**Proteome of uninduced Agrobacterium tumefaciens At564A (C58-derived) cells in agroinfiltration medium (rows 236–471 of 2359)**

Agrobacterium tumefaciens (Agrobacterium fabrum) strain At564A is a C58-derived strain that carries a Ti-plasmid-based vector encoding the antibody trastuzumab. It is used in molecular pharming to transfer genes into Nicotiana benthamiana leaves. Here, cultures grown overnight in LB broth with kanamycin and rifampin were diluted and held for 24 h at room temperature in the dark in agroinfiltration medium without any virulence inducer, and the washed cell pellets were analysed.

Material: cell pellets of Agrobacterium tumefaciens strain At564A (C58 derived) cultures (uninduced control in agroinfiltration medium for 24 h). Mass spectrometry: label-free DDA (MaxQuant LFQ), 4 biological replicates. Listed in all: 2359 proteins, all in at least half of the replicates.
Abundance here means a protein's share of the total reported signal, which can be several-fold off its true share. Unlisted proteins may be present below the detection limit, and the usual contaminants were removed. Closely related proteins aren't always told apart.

236. trxA – Thioredoxin [Q7D2B9]: 0.097%
237. sdhB – Succinate dehydrogenase iron-sulfur subunit [A9CHJ9]: 0.096%
238. nusG – Transcription termination/antitermination protein NusG [A9CIF8]: 0.095%
239. cpoB – Cell division coordinator CpoB [Q7CT52]: 0.095%
240. pheT – Phenylalanine--tRNA ligase beta subunit [Q8UIN4]: 0.095%
241. Atu4489 – Outer membrane lipoprotein [A9CGQ9]: 0.094%
242. aspS – Aspartate--tRNA(Asp/Asn) ligase [Q8UG87]: 0.094%
243. Atu4438 – ABC transporter, substrate binding protein (Oligopeptide) [A9CGN3]: 0.094%
244. murE – UDP-N-acetylmuramoyl-L-alanyl-D-glutamate--2,6-diaminopimelate ligase [Q8UDM3]: 0.094%
245. Atu1074 – NAD/NADP dependent oxidoreductase [Q8U5E4]: 0.092%
246. Atu2138 – Dehydrogenase [Q7CXS9]: 0.092%
247. mdeA – Methionine gamma-lyase [A9CFP4]: 0.092%
248. Atu1480 – Thioredoxin peroxidase [A9CJ09]: 0.092%
249. pfp – Pyrophosphate--fructose 6-phosphate 1-phosphotransferase [Q7CXV0]: 0.092%
250. grlA – Glutaredoxin [Q7CYD6]: 0.091%
251. nodT – Nodulation protein T [Q7CWS9]: 0.09%
252. clpP3 – ATP-dependent Clp protease proteolytic subunit 3 [Q8UD57]: 0.09%
253. accA – Acetyl-coenzyme A carboxylase carboxyl transferase subunit alpha [Q8U9U5]: 0.089%
254. tadA – tRNA-specific adenosine deaminase [A9CK16]: 0.089%
255. mqo – Probable malate:quinone oxidoreductase [Q8UH73]: 0.088%
256. fabG – 3-oxoacyl-(Acyl carrier protein) reductase [A9CJH7]: 0.087%
257. argB – Acetylglutamate kinase [Q8UIB7]: 0.087%
258. Atu1524 – NADP-dependent oxidoreductase domain-containing protein [Q7CZ22]: 0.087%
259. purC2 – Putative phosphoribosylaminoimidazole-succinocarboxamide synthase 2 [Q8UCE7]: 0.086%
260. Atu3039 – Hydantoinase beta subunit-like protein [A9CEK7]: 0.086%
261. atrC – Acetolactate synthase [A9CLM7]: 0.086%
262. ansA – L-asparaginase [A9CFN4]: 0.085%
263. rplU – Large ribosomal subunit protein bL21 [Q8UBR5]: 0.084%
264. clpB – Chaperone protein ClpB [Q7CU92]: 0.084%
265. exoN – UTP-glucose-1-phosphate uridylyltransferase [A9CG00]: 0.083%
266. metC – Cystathionine beta lyase [A9CIW9]: 0.083%
267. proS – Proline--tRNA ligase [Q8UFV9]: 0.083%
268. purB – Adenylosuccinate lyase [A9CIJ9]: 0.082%
269. infC – Translation initiation factor 3 [A9CKH7]: 0.082%
270. Atu8086 – Inositol monophosphatase [Q8U5I7]: 0.081%
271. fabA – 3-hydroxydecanoyl-[acyl-carrier-protein] dehydratase [Q7D235]: 0.081%
272. exoC – Phosphoglucomutase [Q7CU06]: 0.08%
273. aglA – Alpha-glucosidase [Q7D153]: 0.08%
274. pdhB – Pyruvate dehydrogenase E1 component subunit beta [A9CJ32]: 0.079%
275. efp – Elongation factor P [P0A3B5]: 0.079%
276. Atu3860 – Chitooligosaccharide deacetylase [A9CFR8]: 0.079%
277. hspL – Small heat shock protein [A9CFS9]: 0.078%
278. Atu2438 – Histidine phosphotransferase ChpT C-terminal domain-containing protein [A9CHU8]: 0.078%
279. serS – Serine--tRNA ligase [Q8UEQ2]: 0.077%
280. avhB4 – Type IV secretion protein AvhB4 [Q7D3R9]: 0.077%
281. sco1 – Membrane protein [A9CIC0]: 0.077%
282. Atu8137 – DUF721 domain-containing protein [Q8U5I1]: 0.077%
283. Atu4526 – ABC transporter, nucleotide binding/ATPase protein [A9CGS8]: 0.076%
284. Atu0709 – Iron-sulfur cluster carrier protein [Q7D0V6]: 0.076%
285. infA – Translation initiation factor IF-1 [Q8UHX4]: 0.076%
286. Atu1468 – YncI copper-binding domain-containing protein [A9CJ17]: 0.076%
287. argS – Arginine--tRNA ligase [Q8UEP4]: 0.076%
288. Atu1826 – Xaa-Pro dipeptidyl-peptidase-like domain-containing protein [A9CIK7]: 0.076%
289. hflK – Protein HflK [Q7CY01]: 0.076%
290. aglE – ABC transporter, substrate binding protein (Alpha-glucoside) [A9CK59]: 0.075%
291. acnA – Aconitate hydratase [A9CHH6]: 0.075%
292. Atu4168 – DUF883 domain-containing protein [Q7CU84]: 0.075%
293. nirK – Copper-containing nitrite reductase [Q7CUT2]: 0.075%
294. Atu3300 – Aminotransferase [A9CEZ4]: 0.075%
295. Atu2422 – ABC transporter, substrate binding protein (Amino acid) [Q7CX36]: 0.074%
296. hutU – Urocanate hydratase [Q8U8Z9]: 0.074%
297. dps – DNA protection during starvation protein [Q8UCK6]: 0.074%
298. dnaJ – Chaperone protein DnaJ [P50018]: 0.074%
299. nrdJ – Vitamin B12-dependent ribonucleotide reductase [Q8UEM4]: 0.073%
300. gdh – NAD-glutamate dehydrogenase [A9CHD5]: 0.073%
301. Atu1100 – YicC family protein [A9CJH5]: 0.072%
302. Atu1572 – Hydrolase [Q7CYY4]: 0.072%
303. Atu1380 – Putative zinc metalloprotease Atu1380 [Q8UFL7]: 0.072%
304. ansP – L-asparagine permease [A9CFN5]: 0.072%
305. Atu3050 – Putative AgaE [Q7CRG6]: 0.071%
306. aroB – 3-dehydroquinate synthase [Q8U9V0]: 0.071%
307. rne – Ribonuclease E [Q7CZH1]: 0.071%
308. gyrA – DNA gyrase subunit A [Q7CZ37]: 0.07%
309. dat – D-alanine aminotransferase [Q7CWW2]: 0.07%
310. ftsZ2 – Cell division protein FtsZ [A9CIB1]: 0.07%
311. impC – Uncharacterized protein [A9CGG5]: 0.07%
312. msrA – Peptide methionine sulfoxide reductase MsrA [Q7D255]: 0.07%
313. ligE – Lignin degradation protein [A9CJG7]: 0.069%
314. Atu3493 – Non-heme haloperoxidase [A9CFA9]: 0.069%
315. Atu1897 – Short chain dehydrogenase [A9CIH3]: 0.069%
316. prlA – Protein translocase subunit SecY [Q7CY83]: 0.069%
317. Atu2043 – Periplasmic serine endoprotease DegP-like [Q7CY03]: 0.069%
318. Atu0895 – ABC transporter, substrate binding protein [A9CJS1]: 0.069%
319. pyrE – Orotate phosphoribosyltransferase [Q8UI98]: 0.068%
320. Atu2578 – cAMP-dependent protein kinase regulatory subunit [Q7CWQ8]: 0.068%
321. pyrH – Uridylate kinase [Q8UFM1]: 0.068%
322. Atu1730 – UspA domain-containing protein [A9CIQ2]: 0.068%
323. accD – Acetyl-coenzyme A carboxylase carboxyl transferase subunit beta [A9CKT0]: 0.068%
324. flaA – Flagellin [Q7D187]: 0.067%
325. rpmF – Large ribosomal subunit protein bL32 [Q8UJ26]: 0.067%
326. Atu0684 – TIGR01459 family HAD-type hydrolase [Q7D0X9]: 0.067%
327. dnaN – Beta sliding clamp [Q7D1R0]: 0.067%
328. Atu3772 – Band 7 domain-containing protein [A9CFM5]: 0.067%
329. kdgA – Keto-hydroxyglutarate-aldolase/keto-deoxy-phosphogluconate aldolase [Q7CV35]: 0.067%
330. asd – Aspartate-semialdehyde dehydrogenase [Q7CWX8]: 0.067%
331. qor – Quinone oxidoreductase [Q7D0L3]: 0.066%
332. Atu0359 – Hemolysin [Q7D1M0]: 0.066%
333. Atu0288 – Imelysin-like domain-containing protein [Q7D1S0]: 0.066%
334. Atu4176 – DUF4167 domain-containing protein [Q7CU91]: 0.066%
335. glgP – Alpha-1,4 glucan phosphorylase [A9CG13]: 0.066%
336. Atu3538 – Disulfide bond formation protein B [A9CFC8]: 0.066%
337. Atu3091 – Uncharacterized protein [Q7CRK5]: 0.065%
338. glmS – Glutamine--fructose-6-phosphate aminotransferase [isomerizing] [Q8UEH1]: 0.065%
339. Atu3911 – Putative hydro-lyase Atu3911 [Q8U919]: 0.065%
340. guaA – GMP synthase [glutamine-hydrolyzing] [Q8UIL2]: 0.065%
341. argH1 – Argininosuccinate lyase 1 [Q8U9X6]: 0.065%
342. zwf – Glucose-6-phosphate 1-dehydrogenase [Q7D148]: 0.065%
343. glyQ – Glycine--tRNA ligase alpha subunit [Q8UHP1]: 0.064%
344. Atu3259 – Dehydrogenase [A9CEX8]: 0.064%
345. Atu4153 – Aldehyde dehydrogenase [Q7CU70]: 0.064%
346. deaD – Cold-shock dead-box protein A [A9CG67]: 0.064%
347. Atu0786 – Peptidase, family M16 [Q7D0P0]: 0.064%
348. Atu1175 – Outer membrane protein assembly factor BamE domain-containing protein [Q7CZT7]: 0.064%
349. rpoD – RNA polymerase sigma factor RpoD [P33452]: 0.064%
350. Atu3698 – Putative thioredoxin [Q7CT41]: 0.063%
351. argD – Acetylornithine aminotransferase [Q8UI71]: 0.063%
352. yejB – Peptidoglycan transport system permease protein YejB [A9CKL3]: 0.063%
353. sdhA – Succinate dehydrogenase flavoprotein subunit [A9CHJ8]: 0.063%
354. Atu0108 – Putative metalloprotease M20 family [Q7D266]: 0.062%
355. Atu3369 – gamma-glutamyl-gamma-aminobutyrate hydrolase [A9CF34]: 0.062%
356. obg – GTPase Obg [Q7CW97]: 0.062%
357. dhs – Phospho-2-dehydro-3-deoxyheptonate aldolase [A9CIV3]: 0.062%
358. lguL – Lactoylglutathione lyase [A9CHT7]: 0.062%
359. folE – GTP cyclohydrolase 1 [Q8UEK8]: 0.062%
360. galE – UDP-glucose 4-epimerase [Q7CY66]: 0.062%
361. Atu2774 – Carboxy-terminal protease [Q7CWA0]: 0.061%
362. cpdB – Putative 2,3-cyclic nucleotide 2-phosphodiesterase/3-nucleotidase [A9CJD4]: 0.061%
363. Atu4606 – Acetyltransferase [Q7CVD9]: 0.061%
364. dctA – C4-dicarboxylate transport protein [P58734]: 0.061%
365. thuA – Trehalose utilization-related protein [A9CF14]: 0.061%
366. rpoH – RNA polymerase sigma factor RpoH [A9CHU4]: 0.06%
367. impL – IcmF family protein [A9CGF9]: 0.06%
368. Atu0867 – Aldo/keto reductase [Q7D0H5]: 0.06%
369. Atu5118 – Aminotransferase, class II [A9CLN0]: 0.06%
370. Atu1215 – Thiosulfate sulfurtransferase [A9CJD2]: 0.06%
371. clpA – ATP-dependent Clp protease, ATP-binding subunit [A9CJ66]: 0.06%
372. rutC – 3-aminoacrylate deaminase RutC [Q7CWX2]: 0.06%
373. thiE – Thiamine-phosphate pyrophosphorylase [Q7CT79]: 0.059%
374. Atu2281 – ABC transporter, substrate binding protein (Proline/glycine betaine) [Q7CXG0]: 0.059%
375. secD – Multifunctional fusion protein [Q7CYZ3]: 0.059%
376. rsmC – Ribosomal RNA small subunit methyltransferase [Q7D284]: 0.059%
377. ilvA – L-threonine dehydratase [Q7CZR6]: 0.058%
378. Atu0263 – Oxidoreductase [A9CKH4]: 0.058%
379. Atu0726 – Ring hydroxylating dioxygenase, alpha-subunit [A9CJZ7]: 0.058%
380. grpE – Protein GrpE [P63187]: 0.058%
381. mexF – Efflux pump membrane transporter [A9CHS0]: 0.058%
382. purH – Bifunctional purine biosynthesis protein PurH [Q8UBM8]: 0.058%
383. ptrB – Protease II [A9CJS0]: 0.058%
384. pheS – Phenylalanine--tRNA ligase alpha subunit [Q8UIN5]: 0.057%
385. Atu4610 – Sugar nucleotide epimerase/dehydratase [A9CGW4]: 0.057%
386. bioF – 8-amino-7-oxononanoate synthase [A9CFX6]: 0.057%, seen in 3 of 4
387. Atu0031 – PTS system, IIA component [A9CKS4]: 0.056%
388. argJ – Arginine biosynthesis bifunctional protein ArgJ [Q8UA56]: 0.056%
389. Atu8037 – TIGR02300 family protein [Q8U4Y6]: 0.056%
390. Atu2519 – Dipeptidase [Q7CWV4]: 0.056%
391. lon – Lon protease [A9CJB5]: 0.056%
392. murG – UDP-N-acetylglucosamine--N-acetylmuramyl-(pentapeptide) pyrophosphoryl-undecaprenol N-acetylglucosamine transferase [Q8UDM8]: 0.055%
393. Atu2532 – Transcriptional regulator, MarR family [Q7CWU2]: 0.055%
394. Atu3481 – Enoyl-CoA hydratase/isomerase family protein [Q7CSK7]: 0.055%
395. hpcE – 2-hydroxyhepta-2,4-diene-1,7-dioate isomerase [A9CKT3]: 0.055%
396. Atu3885 – Inositol monophosphatase family protein [Q7CTJ2]: 0.055%
397. Atu3356 – NADP-dependent malic enzyme [A9CF25]: 0.055%
398. mscL – Large-conductance mechanosensitive channel [Q8UHY0]: 0.055%
399. dskA – DnaK suppressor protein [Q8UGY0]: 0.055%
400. nuoD – NADH-quinone oxidoreductase subunit D [A9CJA9]: 0.054%
401. Atu2765 – Transcriptional regulator, CarD family [A9CHD6]: 0.054%
402. exoP – Exopolysaccharide polymerization/transport protein [A9CFZ9]: 0.054%
403. Atu4600 – ABC transporter, nucleotide binding/ATPase protein [A9CGV8]: 0.054%
404. Atu1105 – Molecular chaperone SurA [A9CJH3]: 0.054%
405. Atu2550 – RND multidrug efflux membrane permease [Q7CWT1]: 0.054%
406. Atu2469 – C4-dicarboxylate ABC transporter substrate-binding protein [A9CHT0]: 0.054%
407. Atu8179 – Uncharacterized protein [Q8U537]: 0.054%
408. ohr – Organic hydroperoxide resistance protein [A9CJU1]: 0.054%
409. dctP – ABC transporter, substrate binding protein [A9CLG5]: 0.054%
410. carA – Carbamoyl phosphate synthase small chain [Q8UDF7]: 0.054%
411. chvD – ABC transporter, nucleotide binding/ATPase protein [Q8U559]: 0.054%
412. dnaC – Replicative DNA helicase [A9CJI0]: 0.054%
413. Atu1971 – Uncharacterized protein [Q7CY63]: 0.053%
414. murA – UDP-N-acetylglucosamine 1-carboxyvinyltransferase [Q8UHW9]: 0.053%
415. aglG – ABC transporter, membrane spanning protein [A9CK58]: 0.053%
416. ntrX – Two component response regulator [A9CJ23]: 0.053%
417. cobW – Cobalamin synthesis protein [A9CGR3]: 0.052%
418. Atu3585 – Glutathione S-transferase [Q7CSU6]: 0.052%
419. Atu2725 – Transcriptional regulator, DeoR family [A9CHG2]: 0.052%
420. purS – Phosphoribosylformylglycinamidine synthase subunit PurS [Q8UEB6]: 0.052%
421. accC – Biotin carboxylase [A9CJ83]: 0.052%
422. fumC – Fumarate hydratase class II [Q8UEY7]: 0.052%
423. Atu2749 – LPS-assembly lipoprotein [A9CHE8]: 0.052%
424. psuG – Pseudouridine-5-phosphate glycosidase [Q7CYB9]: 0.052%
425. hslU – ATP-dependent protease ATPase subunit HslU [Q8UJ87]: 0.051%
426. Atu1589 – Aminotransferase [Q7CYX4]: 0.051%
427. ilvD – Dihydroxy-acid dehydratase [A9CEV6]: 0.051%
428. chvB – Beta (1-->2) glucan biosynthesis protein [Q7CWD9]: 0.051%
429. trpA – Tryptophan synthase alpha chain [Q8UJA9]: 0.051%
430. rluD – Pseudouridine synthase [Q7CX17]: 0.05%
431. Atu1851 – BolA/YrbA family protein [Q7CYD9]: 0.05%
432. Atu1285 – Metal dependent hydrolase [Q7CZK7]: 0.049%
433. murC – UDP-N-acetylmuramate--L-alanine ligase [Q8UDM9]: 0.049%
434. nrdR – Transcriptional repressor NrdR [Q8UG74]: 0.049%
435. Atu0723 – FAD dependent oxidoreductase [A9CJZ9]: 0.049%
436. cbr – Carbonyl reductase [Q7CUM7]: 0.049%
437. fdhF – Formate dehydrogenase H alpha subunit [A9CIY0]: 0.049%
438. Atu0296 – NADH-ubiquinone oxidoreductase [Q7D1R4]: 0.049%
439. Atu4522 – Peptidase M14 [A9CGS5]: 0.049%
440. tatB – Sec-independent protein translocase protein TatB [Q8UEQ0]: 0.049%
441. Atu3602 – TIGR02302 family protein [Q7CSW1]: 0.049%
442. dadA – D-amino acid dehydrogenase [P58739]: 0.048%
443. Atu0351 – Scaffold protein Nfu/NifU N-terminal domain-containing protein [A9CKD3]: 0.048%
444. gpmI – 2,3-bisphosphoglycerate-independent phosphoglycerate mutase [Q8UAA5]: 0.048%
445. gcvH – Glycine cleavage system H protein [Q8UFD5]: 0.048%
446. Atu2054 – AcrB/AcrD/AcrF family protein [A9CIC6]: 0.048%
447. gor – Glutathione reductase [A9CIV2]: 0.048%
448. Atu3639 – DUF1851 domain-containing protein [Q7CSZ3]: 0.047%
449. pyrG – CTP synthase [Q8UEY5]: 0.047%
450. Atu1833 – ATP-dependent RNA helicase [A9CIK4]: 0.047%
451. Atu3391 – ABC transporter, substrate binding protein (Iron) [A9CF49]: 0.047%
452. idhA – Myo-inositol 2-dehydrogenase [A9CFY2]: 0.047%
453. tdk – Thymidine kinase [Q7CXF9]: 0.047%
454. Atu1206 – Transcriptional activator HlyU [Q7CZR5]: 0.047%
455. gatC – Aspartyl/glutamyl-tRNA(Asn/Gln) amidotransferase subunit C [Q8UFS9]: 0.046%
456. Atu1580 – ABC transporter, nucleotide binding/ATPase protein (Amino acid) [A9CIW5]: 0.046%
457. Atu4740 – Zinc-binding dehydrogenase [Q7CVQ9]: 0.046%
458. fixO – Cytochrome C oxidase, FixO chain [A9CIY7]: 0.046%
459. ychF – Ribosome-binding ATPase YchF [Q7CXK1]: 0.046%
460. soxA – Sarcosine oxidase alpha subunit [A9CG08]: 0.045%
461. omp19 – Outer membrane lipoprotein omp19 homolog [Q8UC57]: 0.045%
462. Atu1157 – Transmembrane protein [A9CJF4]: 0.045%
463. hslO – 33 kDa chaperonin [Q7D1H2]: 0.045%
464. dut – Deoxyuridine 5'-triphosphate nucleotidohydrolase [Q8UII1]: 0.045%
465. gshB – Glutathione synthetase [Q8UII5]: 0.045%
466. glmM – Phosphoglucosamine mutase [Q8U9L9]: 0.045%
467. ftsZ1 – Cell division protein FtsZ [A9CGZ3]: 0.045%
468. Atu0633 – Tetratricopeptide repeat protein [Q7D123]: 0.045%
469. Atu4495 – Tellurite resistance TerB family protein [Q7CV36]: 0.044%
470. hom – Homoserine dehydrogenase [Q7CYX5]: 0.044%
471. Atu3744 – ABC transporter, nucleotide binding/ATPase protein [A9CFL3]: 0.044%